Metabolites in human BT-549 triple-negative breast cancer cells after 48 h of the quinoline c-RAF inhibitor Q2

BT-549 is a human triple-negative breast cancer cell line. Q2 is a synthetic quinoline small molecule, modelled on the multikinase inhibitor sorafenib, that was designed to inhibit c-RAF and so dampen MAPK signalling. Cells were exposed to Q2 or to the DMSO vehicle for 48 hours. Their metabolites were then extracted with chloroform and methanol and profiled by reversed-phase LC-MS in positive ion mode.

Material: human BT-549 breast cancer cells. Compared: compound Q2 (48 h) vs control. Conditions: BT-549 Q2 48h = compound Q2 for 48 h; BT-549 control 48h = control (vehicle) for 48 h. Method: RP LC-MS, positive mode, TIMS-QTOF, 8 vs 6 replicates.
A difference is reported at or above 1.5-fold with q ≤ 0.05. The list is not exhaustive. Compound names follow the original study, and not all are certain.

Of 171 compounds tested, 3 were higher and 1 lower in “BT-549 Q2 48h” than in “BT-549 control 48h”.

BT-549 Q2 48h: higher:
compound,fold,consistent replicates
Sphinganine,8-fold,8/8
GMP,7.3-fold,7/7
CMP,2.5-fold,6/6

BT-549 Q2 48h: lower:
compound,fold,consistent replicates
Xanthosine,2.4-fold,7/7

Sphinganine rises most strongly, together with the nucleotides GMP and CMP, while xanthosine falls. Sphinganine is the sphingoid base that ceramide synthases acylate, so its build-up points to altered sphingolipid synthesis.